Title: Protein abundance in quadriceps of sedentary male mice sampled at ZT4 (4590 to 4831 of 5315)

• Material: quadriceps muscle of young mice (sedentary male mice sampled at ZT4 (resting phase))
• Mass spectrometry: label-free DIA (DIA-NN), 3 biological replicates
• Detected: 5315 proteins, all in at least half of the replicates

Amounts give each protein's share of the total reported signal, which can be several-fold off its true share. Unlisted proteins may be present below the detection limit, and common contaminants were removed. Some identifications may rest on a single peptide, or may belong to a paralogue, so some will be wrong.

4590. Poldip3 (Polymerase delta-interacting protein 3) [Q8BG81] — 0.75 ppm, detected in 2 of 3
4591. Zc3hc1 (Zinc finger C3HC-type protein 1) [Q80YV2] — 0.75 ppm, detected in 2 of 3
4592. Acvr1b (Activin receptor type-1B) [Q61271] — 0.75 ppm
4593. 2410004B18Rik (RIKEN cDNA 2410004B18 gene) [D6RCI4] — 0.75 ppm
4594. Fhip1b (FHF complex subunit HOOK-interacting protein 1B) [Q3U2I3] — 0.75 ppm
4595. Gstm6 (Glutathione S-transferase) [Q9D5J8] — 0.74 ppm
4596. Scin (Scinderin) [Q60604] — 0.74 ppm, detected in 2 of 3
4597. Plbd1 (Phospholipase B-like 1) [Q8VCI0] — 0.74 ppm
4598. Mindy2 (Ubiquitin carboxyl-terminal hydrolase MINDY-2) [Q6PDI6] — 0.74 ppm
4599. Mt2 (Metallothionein-2) [P02798] — 0.74 ppm
4600. Dph3 (Diphthamide biosynthesis protein 3) [Q8K0W9] — 0.73 ppm
4601. Gpn1 (GPN-loop GTPase 1) [Q8VCE2] — 0.73 ppm
4602. Dhrsx (Polyprenol dehydrogenase) [Q8VBZ0] — 0.73 ppm
4603. Clec10a (C-type lectin domain family 10 member A) [P49300] — 0.73 ppm, detected in 2 of 3
4604. Ybx2 (Y box protein 2) [B2RUF0] — 0.73 ppm
4605. Agtpbp1 (Cytosolic carboxypeptidase 1) [Q641K1] — 0.73 ppm
4606. Ube2j1 (Ubiquitin-conjugating enzyme E2 J1) [Q9JJZ4] — 0.73 ppm
4607. P01654 (Ig kappa chain V-III region PC 2880/PC 1229) — 0.73 ppm
4608. Cpsf7 (Cleavage and polyadenylation specificity factor subunit 7) [Q8BTV2] — 0.72 ppm, detected in 2 of 3
4609. Letmd1 (LETM1 domain-containing protein 1) [Q924L1] — 0.72 ppm, detected in 2 of 3
4610. Kpna2 (Importin subunit alpha-1) [P52293] — 0.72 ppm
4611. Ubap1 (Ubiquitin-associated protein 1) [Q8BH48] — 0.72 ppm
4612. Tra2a (Transformer-2 protein homolog alpha) [Q6PFR5] — 0.72 ppm, detected in 2 of 3
4613. Elmo1 (Engulfment and cell motility protein 1) [Q8BPU7] — 0.72 ppm
4614. Eif4e2 (Eukaryotic translation initiation factor 4E type 2) [D3Z729] — 0.72 ppm
4615. Arap1 (Arf-GAP with Rho-GAP domain, ANK repeat and PH domain-containing protein 1) [Q4LDD4] — 0.72 ppm
4616. Pdcd4 (Programmed cell death protein 4) [Q61823] — 0.72 ppm, detected in 2 of 3
4617. Ctbp2 (C-terminal-binding protein 2) [P56546] — 0.72 ppm, detected in 2 of 3
4618. Hspa1l (Heat shock 70 kDa protein 1-like) [P16627] — 0.71 ppm, detected in 2 of 3
4619. Rnf214 (RING finger protein 214) [Q8BFU3] — 0.71 ppm
4620. Usp46 (Ubiquitin carboxyl-terminal hydrolase 46) [P62069] — 0.71 ppm
4621. Pex10 (Peroxisome biogenesis factor 10) [B1AUE5] — 0.71 ppm
4622. Rcn1 (Reticulocalbin-1) [Q05186] — 0.71 ppm
4623. Wdr53 (WD repeat-containing protein 53) [Q9DB94] — 0.71 ppm
4624. Slc38a4 (Sodium-coupled neutral amino acid transporter 4) [Q8R1S9] — 0.71 ppm
4625. Eny2 (Transcription and mRNA export factor ENY2) [Q9JIX0] — 0.71 ppm, detected in 2 of 3
4626. Ralgapa1 (Ral GTPase activating protein, alpha subunit 1) [A0A2I3BRX9] — 0.7 ppm, detected in 2 of 3
4627. Gnl3 (Guanine nucleotide-binding protein-like 3) [Q8CI11] — 0.7 ppm, detected in 2 of 3
4628. Rock1 (Rho-associated protein kinase 1) [P70335] — 0.7 ppm
4629. Nedd1 (Protein NEDD1) [P33215] — 0.69 ppm
4630. Angel2 (Protein angel homolog 2) [Q8K1C0] — 0.69 ppm
4631. Ccdc12 (Coiled-coil domain-containing protein 12) [Q8R344] — 0.69 ppm, detected in 2 of 3
4632. Ube2j2 (Ubiquitin-conjugating enzyme E2 J2) [Q6P073] — 0.69 ppm, detected in 2 of 3
4633. Pom121 (Nuclear envelope pore membrane protein POM 121) [Q8K3Z9] — 0.69 ppm, detected in 2 of 3
4634. Fau (Ubiquitin-like FUBI-ribosomal protein eS30 fusion protein) [P62862] — 0.69 ppm, detected in 2 of 3
4635. Tcn2 (Transcobalamin-2) [O88968] — 0.69 ppm
4636. Mycbp2 (E3 ubiquitin-protein ligase MYCBP2) [F6SMY7] — 0.69 ppm, detected in 2 of 3
4637. Lrig1 (Leucine-rich repeats and immunoglobulin-like domains protein 1) [P70193] — 0.69 ppm
4638. Smim12 (Small integral membrane protein 12) [Q78RX3] — 0.69 ppm
4639. Nup58 (Nucleoporin p58/p45) [Q8R332] — 0.69 ppm
4640. Igkv4-57 (Immunoglobulin kappa variable 4-57) [A0A0A6YYE7] — 0.68 ppm
4641. Mrm3 (rRNA methyltransferase 3, mitochondrial) [Q5ND52] — 0.68 ppm
4642. Elp4 (Elongator complex protein 4) [Q9ER73] — 0.68 ppm
4643. Wdr45 (WD repeat domain phosphoinositide-interacting protein 4) [Q91VM3] — 0.68 ppm
4644. Commd5 (COMM domain-containing protein 5) [Q8R395] — 0.68 ppm
4645. Ipo13 (Importin-13) [Q8K0C1] — 0.67 ppm
4646. Kdm3b (Lysine-specific demethylase 3B) [Q6ZPY7] — 0.67 ppm
4647. Lrrc40 (Leucine-rich repeat-containing protein 40) [Q9CRC8] — 0.67 ppm
4648. Xpot (Exportin-T) [Q9CRT8] — 0.67 ppm
4649. P06330 (Ig heavy chain V region AC38 205.12) — 0.67 ppm, detected in 2 of 3
4650. Creld2 (Protein disulfide isomerase Creld2) [Q9CYA0] — 0.67 ppm
4651. Ogdhl (2-oxoglutarate dehydrogenase-like, mitochondrial) [B2RXT3] — 0.67 ppm, detected in 2 of 3
4652. Pard3 (Partitioning defective 3 homolog) [Q99NH2] — 0.67 ppm
4653. Xrn2 (5'-3' exoribonuclease 2) [Q9DBR1] — 0.67 ppm
4654. Basp1 (Brain acid soluble protein 1) [Q91XV3] — 0.66 ppm
4655. Pfas (Phosphoribosylformylglycinamidine synthase) [Q5SUR0] — 0.66 ppm, detected in 2 of 3
4656. Gtpbp8 (GTP-binding protein 8) [Q9CY28] — 0.66 ppm
4657. Sdf4 (45 kDa calcium-binding protein) [Q61112] — 0.66 ppm
4658. Igfbp6 (Insulin-like growth factor-binding protein 6) [P47880] — 0.65 ppm
4659. Mcrip2 (MAPK regulated corepressor interacting protein 2) [Q9CQB2] — 0.65 ppm
4660. Fhod3 (FH1/FH2 domain-containing protein 3) [Q76LL6] — 0.65 ppm
4661. Nek3 (Serine/threonine-protein kinase Nek3) [Q9R0A5] — 0.65 ppm
4662. Alg12 (Dol-P-Man:Man(7)GlcNAc(2)-PP-Dol alpha-1,6-mannosyltransferase) [Q8VDB2] — 0.65 ppm, detected in 2 of 3
4663. Dab2ip (Disabled homolog 2-interacting protein) [Q3UHC7] — 0.65 ppm
4664. Polr2e (DNA-directed RNA polymerases I, II, and III subunit RPABC1) [Q80UW8] — 0.65 ppm
4665. Wipi1 (WD repeat domain phosphoinositide-interacting protein 1) [Q8R3E3] — 0.65 ppm
4666. Tango6 (Transport and Golgi organization protein 6 homolog) [Q8C3S2] — 0.65 ppm
4667. Hip1r (Huntingtin-interacting protein 1-related protein) [Q9JKY5] — 0.64 ppm, detected in 2 of 3
4668. Traf2 (TNF receptor-associated factor 2) [P39429] — 0.64 ppm
4669. Fzd7 (Frizzled-7) [Q61090] — 0.64 ppm
4670. Bnip2 (BCL2/adenovirus E1B 19 kDa protein-interacting protein 2) [O54940] — 0.64 ppm, detected in 2 of 3
4671. Slc7a6 (Y+L amino acid transporter 2) [Q8BGK6] — 0.63 ppm, detected in 2 of 3
4672. Cul4b (Cullin-4B) [A2A432] — 0.63 ppm, detected in 2 of 3
4673. Parp12 (Protein mono-ADP-ribosyltransferase PARP12) [Q8BZ20] — 0.63 ppm
4674. Emilin1 (EMILIN-1) [Q99K41] — 0.63 ppm
4675. Aldh18a1 (Delta-1-pyrroline-5-carboxylate synthase) [Q9Z110] — 0.63 ppm
4676. Rsl1d1 (Ribosomal L1 domain-containing protein 1) [Q8BVY0] — 0.63 ppm
4677. Naa16 (N-alpha-acetyltransferase 16, NatA auxiliary subunit) [Q9DBB4] — 0.63 ppm
4678. Mief1 (Mitochondrial dynamics protein MID51) [Q8BGV8] — 0.63 ppm
4679. Ddt (D-dopachrome decarboxylase) [O35215] — 0.63 ppm, detected in 2 of 3
4680. Mical3 ([F-actin]-monooxygenase MICAL3) [Q8CJ19] — 0.63 ppm
4681. Fbxo30 (F-box only protein 30) [Q8BJL1] — 0.62 ppm, detected in 2 of 3
4682. Rbm17 (Splicing factor 45) [Q8JZX4] — 0.62 ppm
4683. Rrp12 (RRP12-like protein) [Q6P5B0] — 0.62 ppm
4684. Ube2a (Ubiquitin-conjugating enzyme E2 A) [Q9Z255] — 0.62 ppm, detected in 2 of 3
4685. Nup43 (Nucleoporin Nup43) [P59235] — 0.62 ppm
4686. Mtrf1l (Peptide chain release factor 1-like, mitochondrial) [Q8BJU9] — 0.62 ppm
4687. Cpsf2 (Cleavage and polyadenylation specificity factor subunit 2) [O35218] — 0.62 ppm, detected in 2 of 3
4688. Rab6b (Ras-related protein Rab-6B) [P61294] — 0.62 ppm
4689. Plxnb2 (Plexin-B2) [B2RXS4] — 0.62 ppm, detected in 2 of 3
4690. Ptpn12 (Tyrosine-protein phosphatase non-receptor type 12) [P35831] — 0.61 ppm
4691. Rps6ka2 (Ribosomal protein S6 kinase alpha-2) [Q9WUT3] — 0.61 ppm
4692. Znrf2 (E3 ubiquitin-protein ligase ZNRF2) [Q71FD5] — 0.61 ppm
4693. Tsc22d2 (TSC22 domain family protein 2) [E9Q7M2] — 0.61 ppm
4694. Fam241b (Protein FAM241B) [Q9D882] — 0.61 ppm, detected in 2 of 3
4695. Dhcr7 (7-dehydrocholesterol reductase) [O88455] — 0.61 ppm
4696. Slc25a29 (Mitochondrial basic amino acids transporter) [Q8BL03] — 0.61 ppm
4697. Ddx18 (ATP-dependent RNA helicase DDX18) [Q8K363] — 0.61 ppm
4698. Angptl2 (Angiopoietin-related protein 2) [Q9R045] — 0.61 ppm
4699. Tmem222 (Transmembrane protein 222) [Q8BVA2] — 0.6 ppm
4700. Acy3 (N-acyl-aromatic-L-amino acid amidohydrolase (carboxylate-forming)) [Q91XE4] — 0.6 ppm, detected in 2 of 3
4701. Mrpl42 (Large ribosomal subunit protein mL42) [Q9CPV3] — 0.6 ppm
4702. Dctpp1 (dCTP pyrophosphatase 1) [Q9QY93] — 0.6 ppm
4703. Fuom (Fucose mutarotase) [Q8R2K1] — 0.6 ppm
4704. Cryzl1 (Quinone oxidoreductase-like protein 1) [Q921W4] — 0.6 ppm
4705. Sec23b (Protein transport protein Sec23B) [Q9D662] — 0.6 ppm
4706. Nip7 (60S ribosome subunit biogenesis protein NIP7 homolog) [Q9CXK8] — 0.6 ppm, detected in 2 of 3
4707. Dut (Deoxyuridine 5'-triphosphate nucleotidohydrolase) [Q9CQ43] — 0.59 ppm
4708. Plvap (Plasmalemma vesicle associated protein) [G3X924] — 0.59 ppm
4709. Tubgcp3 (Gamma-tubulin complex component 3) [P58854] — 0.59 ppm, detected in 2 of 3
4710. Ankh (Mineralization regulator ANKH) [Q9JHZ2] — 0.59 ppm, detected in 2 of 3
4711. Sdhaf3 (Succinate dehydrogenase assembly factor 3, mitochondrial) [Q8BQU3] — 0.59 ppm, detected in 2 of 3
4712. Hectd4 (HECT domain E3 ubiquitin protein ligase 4) [E9Q2E4] — 0.59 ppm
4713. Lsm14b (LSM family member 14B) [Q8BM41] — 0.59 ppm
4714. Btbd1 (BTB/POZ domain-containing protein 1) [P58544] — 0.58 ppm
4715. Ccnyl1 (Cyclin-Y-like protein 1) [D3YUJ3] — 0.58 ppm
4716. Epb41l3 (Erythrocyte membrane protein band 4.1 like 3) [A0A5F8MPE1] — 0.58 ppm
4717. Eya4 (Protein phosphatase EYA4) [Q9Z191] — 0.57 ppm
4718. Thbs3 (Thrombospondin-3) [Q05895] — 0.57 ppm
4719. Mzt1 (Mitotic-spindle organizing protein 1) [Q8BUR9] — 0.57 ppm
4720. Tmem160 (Transmembrane protein 160) [Q9D938] — 0.57 ppm
4721. Snx21 (Sorting nexin-21) [Q3UR97] — 0.57 ppm
4722. Tp53bp1 (TP53-binding protein 1) [P70399] — 0.57 ppm
4723. Alg13 (UDP-N-acetylglucosamine transferase subunit ALG13) [E9Q161] — 0.57 ppm, detected in 2 of 3
4724. Derl2 (Derlin-2) [Q8BNI4] — 0.57 ppm
4725. Tmem258 (Dolichyl-diphosphooligosaccharide--protein glycosyltransferase subunit TMEM258) [P61166] — 0.57 ppm, detected in 2 of 3
4726. Q3U139 (Luciferin 4-monooxygenase) — 0.57 ppm, detected in 2 of 3
4727. Nat10 (RNA cytidine acetyltransferase) [Q8K224] — 0.57 ppm
4728. Cpne2 (Copine-2) [Q3TVB2] — 0.57 ppm, detected in 2 of 3
4729. Slc20a2 (Sodium-dependent phosphate transporter 2) [Q80UP8] — 0.57 ppm
4730. Cmc4 (Cx9C motif-containing protein 4) [Q61908] — 0.56 ppm, detected in 2 of 3
4731. Fam185a (Protein FAM185A) [Q7TPD2] — 0.56 ppm
4732. Bltp2 (Bridge-like lipid transfer protein family member 2) [Q5SYL3] — 0.56 ppm
4733. Ccdc167 (Coiled-coil domain-containing protein 167) [Q9D162] — 0.56 ppm
4734. Kcnj2 (Inward rectifier potassium channel 2) [P35561] — 0.56 ppm, detected in 2 of 3
4735. Dlgap4 (Disks large-associated protein 4) [B1AZP2] — 0.56 ppm, detected in 2 of 3
4736. Mast2 (non-specific serine/threonine protein kinase) [A0A668KL31] — 0.56 ppm
4737. Slc25a26 (Mitochondrial S-adenosylmethionine carrier protein) [Q5U680] — 0.55 ppm
4738. Heatr6 (HEAT repeat-containing protein 6) [Q6P1G0] — 0.55 ppm, detected in 2 of 3
4739. Ano8 (Anoctamin-8) [Q6PB70] — 0.55 ppm, detected in 2 of 3
4740. Ppm1k (Protein phosphatase Mn(2+)-dependent 1K) [Q8BXN7] — 0.55 ppm, detected in 2 of 3
4741. Dmpk (Myotonin-protein kinase) [P54265] — 0.55 ppm
4742. Adamts1 (A disintegrin and metalloproteinase with thrombospondin motifs 1) [P97857] — 0.54 ppm, detected in 2 of 3
4743. Gm49325 (Small ubiquitin-related modifier 2) [G3UZ60] — 0.54 ppm, detected in 2 of 3
4744. Mto1 (5-taurinomethyluridine-[tRNA] synthase subunit MTO1, mitochondrial) [Q923Z3] — 0.54 ppm
4745. Neu1 (Sialidase-1) [O35657] — 0.54 ppm
4746. Zranb2 (Zinc finger Ran-binding domain-containing protein 2) [Q9R020] — 0.53 ppm
4747. Ccser2 (Serine-rich coiled-coil domain-containing protein 2) [Q3UHI0] — 0.53 ppm, detected in 2 of 3
4748. Snap47 (Synaptosomal-associated protein 47) [Q8R570] — 0.53 ppm
4749. Shank3 (SH3 and multiple ankyrin repeat domains protein 3) [Q4ACU6] — 0.53 ppm
4750. Plekho2 (Pleckstrin homology domain-containing family O member 2) [Q8K124] — 0.53 ppm
4751. Naa38 (N-alpha-acetyltransferase 38, NatC auxiliary subunit) [Q9D2U5] — 0.53 ppm, detected in 2 of 3
4752. Tmem259 (Membralin) [Q8CIV2] — 0.53 ppm
4753. Jchain (Immunoglobulin J chain) [P01592] — 0.53 ppm, detected in 2 of 3
4754. Slc12a4 (Solute carrier family 12 member 4) [Q9JIS8] — 0.53 ppm
4755. Pisd (phosphatidylserine decarboxylase) [Q3TJ76] — 0.53 ppm, detected in 2 of 3
4756. Gabpa (GA-binding protein alpha chain) [Q00422] — 0.52 ppm
4757. Pak1ip1 (p21-activated protein kinase-interacting protein 1) [Q9DCE5] — 0.52 ppm, detected in 2 of 3
4758. Zzef1 (Zinc finger ZZ-type and EF-hand domain-containing protein 1) [Q5SSH7] — 0.52 ppm, detected in 2 of 3
4759. Brat1 (Integrator complex assembly factor BRAT1) [Q8C3R1] — 0.52 ppm, detected in 2 of 3
4760. Hsd17b7 (3-keto-steroid reductase/17-beta-hydroxysteroid dehydrogenase 7) [O88736] — 0.52 ppm, detected in 2 of 3
4761. Als2 (Alsin) [Q920R0] — 0.52 ppm
4762. Asb12 (Ankyrin repeat and SOCS box protein 12) [Q9D738] — 0.52 ppm
4763. Scaf8 (SR-related and CTD-associated factor 8) [Q6DID3] — 0.52 ppm, detected in 2 of 3
4764. Cdk4 (Cyclin-dependent kinase 4) [P30285] — 0.51 ppm, detected in 2 of 3
4765. Ap1s1 (AP-1 complex subunit sigma-1A) [P61967] — 0.51 ppm
4766. Neurl1 (E3 ubiquitin-protein ligase NEURL1) [Q923S6] — 0.51 ppm
4767. Engase (Cytosolic endo-beta-N-acetylglucosaminidase) [Q8BX80] — 0.51 ppm
4768. Cpeb3 (Cytoplasmic polyadenylation element-binding protein 3) [Q7TN99] — 0.51 ppm, detected in 2 of 3
4769. Slc26a6 (Solute carrier family 26 member 6) [Q8CIW6] — 0.51 ppm
4770. Washc2 (WASH complex subunit 2) [Q6PGL7] — 0.51 ppm, detected in 2 of 3
4771. Bche (Cholinesterase) [Q03311] — 0.5 ppm
4772. Htt (Huntingtin) [P42859] — 0.5 ppm, detected in 2 of 3
4773. Nbeal1 (Neurobeachin like 1) [E9PYP2] — 0.5 ppm, detected in 2 of 3
4774. Cpn1 (Carboxypeptidase N catalytic chain) [Q9JJN5] — 0.5 ppm
4775. Cog1 (Conserved oligomeric Golgi complex subunit 1) [Q9Z160] — 0.5 ppm
4776. Prcp (Lysosomal Pro-X carboxypeptidase) [Q7TMR0] — 0.5 ppm, detected in 2 of 3
4777. Podn (Podocan) [Q7TQ62] — 0.5 ppm
4778. Vamp2 (Vesicle-associated membrane protein 2) [P63044] — 0.5 ppm
4779. Tmem263 (Transmembrane protein 263) [Q9DAM7] — 0.5 ppm
4780. Mtrf1 (Peptide chain release factor 1, mitochondrial) [Q8K126] — 0.5 ppm, detected in 2 of 3
4781. Cog5 (Conserved oligomeric Golgi complex subunit 5) [Q8C0L8] — 0.5 ppm, detected in 2 of 3
4782. Patl1 (Protein PAT1 homolog 1) [Q3TC46] — 0.49 ppm
4783. Ccdc97 (Coiled-coil domain-containing protein 97) [Q9DBT3] — 0.49 ppm, detected in 2 of 3
4784. Stn1 (CST complex subunit STN1) [Q8K2X3] — 0.49 ppm, detected in 2 of 3
4785. Ttc7b (Tetratricopeptide repeat protein 7B) [E9Q6P5] — 0.49 ppm, detected in 2 of 3
4786. Gtf3c4 (General transcription factor 3C polypeptide 4) [Q8BMQ2] — 0.49 ppm, detected in 2 of 3
4787. Atp1a3 (Sodium/potassium-transporting ATPase subunit alpha-3) [Q6PIC6] — 0.49 ppm, detected in 2 of 3
4788. Wsb2 (WD repeat and SOCS box-containing protein 2) [O54929] — 0.49 ppm
4789. Dgke (Diacylglycerol kinase epsilon) [Q9R1C6] — 0.49 ppm
4790. Acot8 (Acyl-coenzyme A thioesterase 8) [P58137] — 0.49 ppm
4791. Timp3 (Metalloproteinase inhibitor 3) [P39876] — 0.49 ppm, detected in 2 of 3
4792. Mrs2 (Magnesium transporter MRS2 homolog, mitochondrial) [Q5NCE8] — 0.48 ppm
4793. Dyrk1b (Dual specificity tyrosine-phosphorylation-regulated kinase 1B) [Q9Z188] — 0.48 ppm
4794. Commd6 (COMM domain-containing protein 6) [Q3V4B5] — 0.48 ppm
4795. Tmem41a (Transmembrane protein 41A) [Q9D8U2] — 0.48 ppm
4796. Slc43a3 (Equilibrative nucleobase transporter 1) [A2AVZ9] — 0.48 ppm
4797. Sart1 (U4/U6.U5 tri-snRNP-associated protein 1) [Q9Z315] — 0.47 ppm, detected in 2 of 3
4798. Ces2c (Acylcarnitine hydrolase) [Q91WG0] — 0.47 ppm, detected in 2 of 3
4799. Ctps2 (CTP synthase 2) [P70303] — 0.47 ppm, detected in 2 of 3
4800. Mt1 (Metallothionein-1) [P02802] — 0.47 ppm
4801. Mb21d2 (Nucleotidyltransferase MB21D2) [D3Z742] — 0.47 ppm, detected in 2 of 3
4802. Nt5c2 (Cytosolic purine 5'-nucleotidase) [Q3V1L4] — 0.47 ppm
4803. Epg5 (Ectopic P granules protein 5 homolog) [Q80TA9] — 0.46 ppm, detected in 2 of 3
4804. Dhrs13 (Dehydrogenase/reductase SDR family member 13) [Q5SS80] — 0.46 ppm
4805. Pelp1 (Proline-, glutamic acid- and leucine-rich protein 1) [Q9DBD5] — 0.46 ppm, detected in 2 of 3
4806. Nfia (Nuclear factor 1) [Q6DI81] — 0.46 ppm
4807. Dock1 (Dedicator of cytokinesis protein 1) [Q8BUR4] — 0.46 ppm
4808. Coro2b (Coronin-2B) [Q8BH44] — 0.46 ppm, detected in 2 of 3
4809. Adissp (Adipose-secreted signaling protein) [Q9D1K7] — 0.46 ppm
4810. AI182371 (Expressed sequence AI182371) [A0A2I3BRQ1] — 0.45 ppm
4811. Rabgap1 (Rab GTPase-activating protein 1) [A2AWA9] — 0.45 ppm
4812. Anxa8 (Annexin A8) [O35640] — 0.45 ppm
4813. 1810030O07Rik (Uncharacterized protein) [A2BDN9] — 0.45 ppm
4814. Itpkb (Kinase) [B2RXC2] — 0.45 ppm, detected in 2 of 3
4815. Rnf25 (E3 ubiquitin-protein ligase RNF25) [Q9QZR0] — 0.44 ppm
4816. Vat1l (Synaptic vesicle membrane protein VAT-1 homolog-like) [Q80TB8] — 0.44 ppm
4817. Tubb2b (Tubulin beta-2B chain) [Q9CWF2] — 0.44 ppm
4818. Psat1 (Phosphoserine aminotransferase) [Q99K85] — 0.44 ppm
4819. Impact (Protein IMPACT) [O55091] — 0.44 ppm, detected in 2 of 3
4820. Saa4 (Serum amyloid A-4 protein) [P31532] — 0.44 ppm, detected in 2 of 3
4821. Smchd1 (Structural maintenance of chromosomes flexible hinge domain-containing protein 1) [Q6P5D8] — 0.44 ppm, detected in 2 of 3
4822. Irf2bp2 (Interferon regulatory factor 2-binding protein 2) [E9Q1P8] — 0.44 ppm
4823. Smarca4 (SWI/SNF-related matrix-associated actin-dependent regulator of chromatin subfamily A member 4) [Q3TKT4] — 0.44 ppm, detected in 2 of 3
4824. Ift25 (Intraflagellar transport protein 25 homolog) [Q9D6H2] — 0.44 ppm
4825. Pqbp1 (Polyglutamine-binding protein 1) [Q91VJ5] — 0.44 ppm, detected in 2 of 3
4826. Btd (Biotinidase) [Q8CIF4] — 0.43 ppm, detected in 2 of 3
4827. Septin10 (Septin-10) [Q8C650] — 0.43 ppm
4828. Hdac10 (Polyamine deacetylase HDAC10) [Q6P3E7] — 0.43 ppm
4829. Nherf1 (Na(+)/H(+) exchange regulatory cofactor NHE-RF1) [P70441] — 0.43 ppm
4830. Hdac4 (Histone deacetylase 4) [Q6NZM9] — 0.43 ppm, detected in 2 of 3
4831. Cmklr1 (Chemerin-like receptor 1) [P97468] — 0.43 ppm